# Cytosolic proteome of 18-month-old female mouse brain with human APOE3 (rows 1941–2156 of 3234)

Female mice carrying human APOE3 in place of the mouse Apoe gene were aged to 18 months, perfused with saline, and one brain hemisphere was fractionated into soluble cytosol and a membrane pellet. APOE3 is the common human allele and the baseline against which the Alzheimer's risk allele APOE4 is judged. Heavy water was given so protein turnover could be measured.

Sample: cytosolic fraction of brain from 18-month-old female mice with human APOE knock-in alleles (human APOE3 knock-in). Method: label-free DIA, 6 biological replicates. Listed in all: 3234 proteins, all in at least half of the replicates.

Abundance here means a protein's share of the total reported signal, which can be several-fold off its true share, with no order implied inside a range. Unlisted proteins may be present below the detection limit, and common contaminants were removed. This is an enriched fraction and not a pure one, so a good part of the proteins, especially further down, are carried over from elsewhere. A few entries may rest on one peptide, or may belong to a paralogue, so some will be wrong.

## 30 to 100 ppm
• Aamdc Mth938 domain-containing protein [Q8R0P4] | annotated in: cytoplasm
• Abcd3 ATP-binding cassette sub-family D member 3 [P55096] | annotated in: peroxisome
• Abhd11 sn-1-specific diacylglycerol lipase ABHD11 [Q8K4F5] | annotated in: mitochondrion
• Abraxas2 BRISC complex subunit Abraxas 2 [Q3TCJ1] | annotated in: cytoplasm and nucleus
• Acap2 Arf-GAP with coiled-coil, ANK repeat and PH domain-containing protein 2 [Q6ZQK5] | annotated in: endosome membrane and cell membrane
• Acbd6 Acyl-CoA-binding domain-containing protein 6 [Q9D061] | annotated in: cytoplasm and nucleus
• Ace Angiotensin-converting enzyme [P09470] | annotated in: cell membrane and cytoplasm
• Acot1 Acyl-coenzyme A thioesterase 1 [O55137] | annotated in: cytoplasm and cytosol
• Acss2 Acetyl-coenzyme A synthetase, cytoplasmic [Q9QXG4] | annotated in: cytoplasm and cytosol
• Agap2 Arf-GAP with GTPase, ANK repeat and PH domain-containing protein 2 [Q3UHD9] | annotated in: cytoplasm and nucleus
• Agfg1 Arf-GAP domain and FG repeat-containing protein 1 [Q8K2K6] | annotated in: nucleus and cytoplasmic vesicle
• Agpat1 1-acyl-sn-glycerol-3-phosphate acyltransferase alpha [O35083] | annotated in: endoplasmic reticulum
• Anxa2 Annexin A2 [P07356] | annotated in: secreted and extracellular space
• Ap3s1 AP-3 complex subunit sigma-1 [Q9DCR2] | annotated in: Golgi and cytoplasmic vesicle membrane
• Aplp1 Amyloid beta precursor like protein 1 [Q03157] | annotated in: cell membrane and cytoplasm
• Aplp2 Amyloid beta precursor like protein 2 [Q06335] | annotated in: cell membrane and nucleus
• Asah1 Acid ceramidase [Q9WV54] | annotated in: lysosome and secreted
• Atg4b Cysteine protease ATG4B [Q8BGE6] | annotated in: cytoplasm and cytosol
• Atg7 Ubiquitin-like modifier-activating enzyme ATG7 [Q9D906] | annotated in: cytoplasm and preautophagosomal structure
• Atp5f1c ATP synthase F(1) complex subunit gamma, mitochondrial [Q91VR2] | annotated in: mitochondrion
• Atp5pb ATP synthase peripheral stalk subunit b, mitochondrial [Q9CQQ7] | annotated in: mitochondrion
• Babam2 BRISC and BRCA1-A complex member 2 [Q8K3W0] | annotated in: cytoplasm and nucleus
• Bag5 BAG family molecular chaperone regulator 5 [Q8CI32]
• Brox BRO1 domain-containing protein BROX [Q8K2Q7] | annotated in: nucleus
• Bsg Basigin [P18572] | annotated in: cell membrane and photoreceptor inner segment
• Bub3 Mitotic checkpoint protein BUB3 [Q9WVA3] | annotated in: nucleus and chromosome
• Ca3 Carbonic anhydrase 3 [P16015] | annotated in: cytoplasm
• Cadm1 Cell adhesion molecule 1 [Q8R5M8] | annotated in: cell membrane and synaptic cell membrane
• Cadm4 Cell adhesion molecule 4 [Q8R464] | annotated in: membrane
• Calcoco1 Calcium-binding and coiled-coil domain-containing protein 1 [Q8CGU1] | annotated in: cytoplasm and nucleus
• Camsap2 Calmodulin-regulated spectrin-associated protein 2 [Q8C1B1] | annotated in: cytoplasm and cytoskeleton
• Cast Calpastatin [P51125]
• Cbl E3 ubiquitin-protein ligase CBL [P22682] | annotated in: cytoplasm and cell membrane
• Cbx3 Chromobox protein homolog 3 [P23198] | annotated in: nucleus
• Ccdc22 Coiled-coil domain-containing protein 22 [Q9JIG7] | annotated in: endosome and cytoplasm
• Ccsap Centriole, cilia and spindle-associated protein [Q8QZT2] | annotated in: cytoplasm and cytoskeleton
• Cdk14 Cyclin-dependent kinase 14 [O35495] | annotated in: cell membrane and cytoplasm
• Cep170 Centrosomal protein of 170 kDa [Q6A065] | annotated in: cytoplasm and cytoskeleton
• Chm Rab proteins geranylgeranyltransferase component A 1 [Q9QXG2] | annotated in: cytoplasm and cytosol
• Chn2 Beta-chimaerin [Q80XD1] | annotated in: membrane
• Cisd1 CDGSH iron-sulfur domain-containing protein 1 [Q91WS0] | annotated in: mitochondrion
• Clic4 Chloride intracellular channel protein 4 [Q9QYB1] | annotated in: cytoplasm and cytoskeleton
• Clip1 CAP-Gly domain-containing linker protein 1 [Q922J3] | annotated in: cytoplasm and cytoskeleton
• Clstn1 Calsyntenin-1 [Q9EPL2] | annotated in: postsynaptic cell membrane and endoplasmic reticulum
• Cntnap1 Contactin-associated protein 1 [O54991] | annotated in: membrane and cell junction
• Coq9 Ubiquinone biosynthesis protein COQ9, mitochondrial [Q8K1Z0] | annotated in: mitochondrion
• Cox5b Cytochrome c oxidase subunit 5B, mitochondrial [P19536] | annotated in: mitochondrion
• Cpne9 Copine-9 [Q1RLL3]
• Cpped1 Serine/threonine-protein phosphatase CPPED1 [Q8BFS6] | annotated in: cytoplasm
• Cpt1c Palmitoyl thioesterase CPT1C [Q8BGD5] | annotated in: synapse and cell projection
• Crtc1 CREB-regulated transcription coactivator 1 [Q68ED7] | annotated in: cytoplasm and nucleus
• Cryzl1 Quinone oxidoreductase-like protein 1 [Q921W4] | annotated in: early endosome
• Cstf2 Cleavage stimulation factor subunit 2 [Q8BIQ5] | annotated in: nucleus
• Dbt Lipoamide acyltransferase component of branched-chain alpha-keto acid dehydrogenase complex, mitochondrial [P53395] | annotated in: mitochondrion
• Dffa DNA fragmentation factor subunit alpha [O54786] | annotated in: cytoplasm
• Dlg3 Disks large homolog 3 [P70175]
• Dnaja4 DnaJ homolog subfamily A member 4 [Q9JMC3] | annotated in: membrane
• Drg1 Developmentally-regulated GTP-binding protein 1 [P32233] | annotated in: nucleus and cytoplasm
• Ech1 Delta(3,5)-Delta(2,4)-dienoyl-CoA isomerase, mitochondrial [O35459] | annotated in: mitochondrion and peroxisome
• Eci2 Enoyl-CoA delta isomerase 2 [Q9WUR2] | annotated in: mitochondrion and peroxisome
• Eif2b1 Translation initiation factor eIF2B subunit alpha [Q99LC8] | annotated in: cytoplasm and cytosol
• Eif3h Eukaryotic translation initiation factor 3 subunit H [Q91WK2] | annotated in: cytoplasm
• Eif4a3 Eukaryotic initiation factor 4A-III [Q91VC3] | annotated in: nucleus and cytoplasm
• Eml4 Echinoderm microtubule-associated protein-like 4 [Q3UMY5] | annotated in: cytoplasm and cytoskeleton
• Exoc5 Exocyst complex component 5 [Q3TPX4] | annotated in: cytoplasm and midbody
• Exoc7 Exocyst complex component 7 [O35250] | annotated in: cytoplasm and cytosol
• Fbxo3 F-box only protein 3 [Q9DC63] | annotated in: nucleus
• Fkbp1b Peptidyl-prolyl cis-trans isomerase FKBP1B [Q9Z2I2] | annotated in: cytoplasm and sarcoplasmic reticulum
• Flad1 FAD synthase [Q8R123] | annotated in: cytoplasm
• Fnta Protein farnesyltransferase/geranylgeranyltransferase type-1 subunit alpha [Q61239]
• Fry Protein furry homolog [E9Q8I9] | annotated in: cytoplasm and cytoskeleton
• Fsd1l FSD1-like protein [Q8BYN5]
• Fto Alpha-ketoglutarate-dependent dioxygenase FTO [Q8BGW1] | annotated in: nucleus and cytoplasm
• Fuom Fucose mutarotase [Q8R2K1]
• Gak Cyclin-G-associated kinase [Q99KY4] | annotated in: cytoplasm and perinuclear region
• Gcn1 Stalled ribosome sensor GCN1 [E9PVA8] | annotated in: cytoplasm
• Gfm1 Elongation factor G, mitochondrial [Q8K0D5] | annotated in: mitochondrion
• Gga1 ADP-ribosylation factor-binding protein GGA1 [Q8R0H9] | annotated in: Golgi and endosome membrane
• Gk Glycerol kinase [Q64516] | annotated in: mitochondrion and nucleus
• Glmn Glomulin [Q8BZM1]
• Gls2 Glutaminase liver isoform, mitochondrial [Q571F8] | annotated in: mitochondrion
• Gltp Glycolipid transfer protein [Q9JL62] | annotated in: cytoplasm
• Gng2 Guanine nucleotide-binding protein G(I)/G(S)/G(O) subunit gamma-2 [P63213] | annotated in: cell membrane
• Gng3 Guanine nucleotide-binding protein G(I)/G(S)/G(O) subunit gamma-3 [P63216] | annotated in: cell membrane
• Grm7 Metabotropic glutamate receptor 7 [Q68ED2] | annotated in: cell membrane
• Gstk1 Glutathione S-transferase kappa 1 [Q9DCM2] | annotated in: mitochondrion
• Gucy1a1 Guanylate cyclase soluble subunit alpha-1 [Q9ERL9] | annotated in: cytoplasm
• Habp4 Intracellular hyaluronan-binding protein 4 [Q9JKS5] | annotated in: nucleus and cytoplasm
• Hectd3 E3 ubiquitin-protein ligase HECTD3 [Q3U487] | annotated in: cytoplasm and perinuclear region
• Hmbs Porphobilinogen deaminase [P22907] | annotated in: cytoplasm and cytosol
• Hmgcs1 Hydroxymethylglutaryl-CoA synthase, cytoplasmic [Q8JZK9] | annotated in: cytoplasm
• Hnmt Histamine N-methyltransferase [Q91VF2] | annotated in: cytoplasm
• Hnrnpdl Heterogeneous nuclear ribonucleoprotein D-like [Q9Z130] | annotated in: nucleus and cytoplasm
• Homer3 Homer protein homolog 3 [Q99JP6] | annotated in: cytoplasm and postsynaptic density
• Hsdl2 Hydroxysteroid dehydrogenase-like protein 2 [Q2TPA8] | annotated in: peroxisome and mitochondrion
• Htra2 Serine protease HTRA2, mitochondrial [Q9JIY5] | annotated in: mitochondrion
• Icam5 Intercellular adhesion molecule 5 [Q60625] | annotated in: membrane
• Igbp1 Immunoglobulin-binding protein 1 [Q61249] | annotated in: cytoplasm
• Impdh1 Inosine-5'-monophosphate dehydrogenase 1 [P50096] | annotated in: cytoplasm and nucleus
• Inpp5j Phosphatidylinositol 4,5-bisphosphate 5-phosphatase A [P59644] | annotated in: cytoplasm
• Katnal1 Katanin p60 ATPase-containing subunit A-like 1 [Q8K0T4] | annotated in: cytoplasm and cytoskeleton
• Katnb1 Katanin p80 WD40 repeat-containing subunit B1 [Q8BG40] | annotated in: cytoplasm and cytoskeleton
• Kcmf1 E3 ubiquitin-protein ligase KCMF1 [Q80UY2] | annotated in: cytoplasm and late endosome
• Kif5a Kinesin heavy chain isoform 5A [P33175] | annotated in: cytoplasm and perinuclear region
• Kras GTPase KRas [P32883] | annotated in: cell membrane and endomembrane system
• Ktn1 Kinectin [Q61595] | annotated in: endoplasmic reticulum
• Lamtor1 Ragulator complex protein LAMTOR1 [Q9CQ22] | annotated in: lysosome and late endosome membrane
• Lamtor5 Ragulator complex protein LAMTOR5 [Q9D1L9] | annotated in: lysosome and cytoplasm
• Lman2 Vesicular integral-membrane protein VIP36 [Q9DBH5] | annotated in: Golgi
• Lrsam1 E3 ubiquitin-protein ligase LRSAM1 [Q80ZI6] | annotated in: cytoplasm
• Lyst Lysosomal-trafficking regulator [P97412] | annotated in: cytoplasm
• M6pr Cation-dependent mannose-6-phosphate receptor [P24668] | annotated in: lysosome
• Macroh2a1 Core histone macro-H2A.1 [Q9QZQ8] | annotated in: nucleus and chromosome
• Map7 Ensconsin [O88735] | annotated in: cytoplasm and perinuclear region
• Map7d2 MAP7 domain-containing protein 2 [A2AG50] | annotated in: cytoplasm and cytoskeleton
• Mccc1 Methylcrotonoyl-CoA carboxylase subunit alpha, mitochondrial [Q99MR8] | annotated in: mitochondrion
• Mcts2 Malignant T-cell-amplified sequence 2 [Q9CQ21] | annotated in: cytoplasm
• Memo1 Protein MEMO1 [Q91VH6]
• Metap2 Methionine aminopeptidase 2 [O08663] | annotated in: cytoplasm
• Mmgt1 ER membrane protein complex subunit 5 [Q8K273] | annotated in: endoplasmic reticulum and Golgi
• Mms19 MMS19 nucleotide excision repair protein homolog [Q9D071] | annotated in: nucleus and cytoplasm
• Msi2 RNA-binding protein Musashi homolog 2 [Q920Q6] | annotated in: cytoplasm
• Muc6 Mucin-6 [Q80T03] | annotated in: secreted
• Ncam2 Neural cell adhesion molecule 2 [O35136] | annotated in: cell membrane
• Ncln BOS complex subunit NCLN [Q8VCM8] | annotated in: endoplasmic reticulum
• Ncs1 Neuronal calcium sensor 1 [Q8BNY6] | annotated in: Golgi and postsynaptic density
• Ndufa10 NADH dehydrogenase [ubiquinone] 1 alpha subcomplex subunit 10, mitochondrial [Q99LC3] | annotated in: mitochondrion
• Ndufv1 NADH dehydrogenase [ubiquinone] flavoprotein 1, mitochondrial [Q91YT0] | annotated in: mitochondrion
• Nedd4 E3 ubiquitin-protein ligase NEDD4 [P46935] | annotated in: cytoplasm and nucleus
• Nlgn3 Neuroligin-3 [Q8BYM5] | annotated in: cell membrane and synapse
• Nol3 Nucleolar protein 3 [Q9D1X0] | annotated in: cytoplasm and mitochondrion
• Nono Non-POU domain-containing octamer-binding protein [Q99K48] | annotated in: nucleus and nucleolus
• Npl N-acetylneuraminate lyase [Q9DCJ9] | annotated in: cytoplasm
• Nptxr Neuronal pentraxin receptor [Q99J85] | annotated in: membrane
• Nqo1 NAD(P)H dehydrogenase [quinone] 1 [Q64669] | annotated in: cytoplasm and cytosol
• Nt5c3a Cytosolic 5'-nucleotidase 3A [Q9D020] | annotated in: cytoplasm
• Ntrk2 BDNF/NT-3 growth factors receptor [P15209] | annotated in: cell membrane and endosome membrane
• Nudcd1 NudC domain-containing protein 1 [Q6PIP5] | annotated in: cytoplasm and nucleus
• Nudt9 ADP-ribose pyrophosphatase, mitochondrial [Q8BVU5] | annotated in: mitochondrion
• Otud6b Deubiquitinase OTUD6B [Q8K2H2]
• Paox Peroxisomal N(1)-acetyl-spermine/spermidine oxidase [Q8C0L6] | annotated in: peroxisome and cytoplasm
• Papss1 Bifunctional 3'-phosphoadenosine 5'-phosphosulfate synthase 1 [Q60967]
• Parva Alpha-parvin [Q9EPC1] | annotated in: cell junction and focal adhesion
• Pbdc1 Protein PBDC1 [Q9D0B6]
• Pik3c3 Phosphatidylinositol 3-kinase catalytic subunit type 3 [Q6PF93] | annotated in: midbody and late endosome
• Pitpnb Phosphatidylinositol transfer protein beta isoform [P53811] | annotated in: Golgi and endoplasmic reticulum
• Pmm2 Phosphomannomutase 2 [Q9Z2M7] | annotated in: cytoplasm
• Ppfia2 Liprin-alpha-2 [Q8BSS9] | annotated in: cytoplasm and cell surface
• Ppp1r21 Protein phosphatase 1 regulatory subunit 21 [Q3TDD9] | annotated in: early endosome
• Prex1 Phosphatidylinositol 3,4,5-trisphosphate-dependent Rac exchanger 1 protein [Q69ZK0] | annotated in: cytoplasm and cytosol
• Prpf31 U4/U6 small nuclear ribonucleoprotein Prp31 [Q8CCF0] | annotated in: nucleus and cajal body
• Prrc2c Protein PRRC2C [Q3TLH4] | annotated in: cytoplasm and stress granule
• Psme3 Proteasome activator complex subunit 3 [P61290] | annotated in: nucleus and cytoplasm
• Pspc1 Paraspeckle component 1 [Q8R326] | annotated in: nucleus and nucleolus
• Ptbp1 Polypyrimidine tract-binding protein 1 [P17225] | annotated in: nucleus
• Ptprs Receptor-type tyrosine-protein phosphatase S [B0V2N1] | annotated in: cell membrane and cell projection
• QNG1 Queuosine 5'-phosphate N-glycosylase/hydrolase [G3X8U3]
• Rab11fip5 Rab11 family-interacting protein 5 [Q8R361] | annotated in: cytoplasm and recycling endosome membrane
• Rab3gap1 Rab3 GTPase-activating protein catalytic subunit [Q80UJ7] | annotated in: cytoplasm and endoplasmic reticulum
• Rap2a Ras-related protein Rap-2a [Q80ZJ1] | annotated in: midbody and cell projection
• Rbm3 RNA-binding protein 3 [O89086] | annotated in: nucleus and cytoplasm
• Rcan1 Calcipressin-1 [Q9JHG6]
• Rhob Rho-related GTP-binding protein RhoB [P62746] | annotated in: late endosome membrane and cell membrane
• Rin1 Ras and Rab interactor 1 [Q921Q7] | annotated in: cytoplasm and membrane
• Rpl22l1 Ribosomal protein eL22-like 1 [Q9D7S7]
• Rpl30 Large ribosomal subunit protein eL30 [P62889] | annotated in: cytoplasm
• Rpl35a Large ribosomal subunit protein eL33 [O55142] | annotated in: cytoplasm
• Rps6ka1 Ribosomal protein S6 kinase alpha-1 [P18653] | annotated in: nucleus and cytoplasm
• RtcA RNA 3'-terminal phosphate cyclase [Q9D7H3] | annotated in: nucleus and nucleoplasm
• Sar1b Small COPII coat GTPase SAR1B [Q9CQC9] | annotated in: endoplasmic reticulum and Golgi
• Scai Protein SCAI [Q8C8N2] | annotated in: membrane and nucleus
• Scamp3 Secretory carrier-associated membrane protein 3 [O35609] | annotated in: membrane
• Sccpdh Saccharopine dehydrogenase-like oxidoreductase [Q8R127]
• Scly Selenocysteine lyase [Q9JLI6] | annotated in: cytoplasm and cytosol
• Sec24a Protein transport protein Sec24A [Q3U2P1] | annotated in: cytoplasmic vesicle and copii-coated vesicle membrane
• Sephs1 Selenide, water dikinase 1 [Q8BH69] | annotated in: cell membrane and nucleus
• Serpina1b Alpha-1-antitrypsin 1-2 [P22599] | annotated in: secreted
• Serpinb1b Leukocyte elastase inhibitor B [Q8VHP7] | annotated in: cytoplasm
• Sh3glb1 Endophilin-B1 [Q9JK48] | annotated in: cytoplasm and Golgi
• Slc27a1 Long-chain fatty acid transport protein 1 [Q60714] | annotated in: cell membrane and mitochondrion
• Snrpd2 Small nuclear ribonucleoprotein Sm D2 [P62317] | annotated in: cytoplasm and cytosol
• Srcin1 SRC kinase signaling inhibitor 1 [Q9QWI6] | annotated in: cytoplasm and cytoskeleton
• Srpk2 SRSF protein kinase 2 [O54781] | annotated in: cytoplasm and nucleus
• Stx6 Syntaxin-6 [Q9JKK1] | annotated in: Golgi and recycling endosome membrane
• Syap1 Synapse-associated protein 1 [Q9D5V6] | annotated in: cytoplasm and perinuclear region
• Syt12 Synaptotagmin-12 [Q920N7] | annotated in: cytoplasmic vesicle and secretory vesicle
• Taco1 Translational activator of cytochrome c oxidase 1 [Q8K0Z7] | annotated in: mitochondrion
• Tbc1d9b TBC1 domain family member 9B [Q5SVR0] | annotated in: membrane
• Tbcd Tubulin-specific chaperone D [Q8BYA0] | annotated in: cell junction and tight junction
• Tdrp Testis development-related protein [Q8C5P7] | annotated in: nucleus and cytoplasm
• Tkfc Triokinase/FMN cyclase [Q8VC30]
• Tm9sf2 Transmembrane 9 superfamily member 2 [P58021] | annotated in: endosome membrane and Golgi
• Tmcc2 Transmembrane and coiled-coil domains protein 2 [Q80W04] | annotated in: endoplasmic reticulum
• Tmod1 Tropomodulin-1 [P49813] | annotated in: cytoplasm and cytoskeleton
• Tpr Nucleoprotein TPR [F6ZDS4] | annotated in: nucleus and nuclear pore complex
• Trappc11 Trafficking protein particle complex subunit 11 [B2RXC1] | annotated in: Golgi
• Trappc12 Trafficking protein particle complex subunit 12 [Q8K2L8] | annotated in: endoplasmic reticulum and nucleus
• Ttc39c Tetratricopeptide repeat protein 39C [Q8VE09]
• Ttc7b Tetratricopeptide repeat protein 7B [E9Q6P5] | annotated in: cytoplasm and cytosol
• Txndc5 Thioredoxin domain-containing protein 5 [Q91W90] | annotated in: endoplasmic reticulum
• U2af2 Splicing factor U2AF 65 kDa subunit [P26369] | annotated in: nucleus
• Ube2r2 Ubiquitin-conjugating enzyme E2 R2 [Q6ZWZ2]
• Unc45a Protein unc-45 homolog A [Q99KD5] | annotated in: cytoplasm and perinuclear region
• Uqcrc1 Cytochrome b-c1 complex subunit 1, mitochondrial [Q9CZ13] | annotated in: mitochondrion
• Usp47 Ubiquitin carboxyl-terminal hydrolase 47 [Q8BY87] | annotated in: cytoplasm
• Vcpip1 Deubiquitinating protein VCPIP1 [Q8CDG3] | annotated in: nucleus and cytoplasm
• Vps25 Vacuolar protein-sorting-associated protein 25 [Q9CQ80] | annotated in: cytoplasm and endosome membrane
• Vps4a Vacuolar protein sorting-associated protein 4A [Q8VEJ9] | annotated in: late endosome membrane and midbody
• Washc4 WASH complex subunit 4 [Q3UMB9] | annotated in: early endosome
• Washc5 WASH complex subunit 5 [Q8C2E7] | annotated in: cytoplasm and cytosol
• Wdr48 WD repeat-containing protein 48 [Q8BH57] | annotated in: nucleus and cytoplasm
• Wipf2 WAS/WASL-interacting protein family member 2 [Q6PEV3] | annotated in: cytoplasm and cytoskeleton
• Ybx1 Y-box-binding protein 1 [P62960] | annotated in: cytoplasm and nucleus
• Zfyve1 Zinc finger FYVE domain-containing protein 1 [Q810J8] | annotated in: Golgi and endoplasmic reticulum
• Zyx Zyxin [Q62523] | annotated in: cytoplasm and cytoskeleton
• Zzef1 Zinc finger ZZ-type and EF-hand domain-containing protein 1 [Q5SSH7]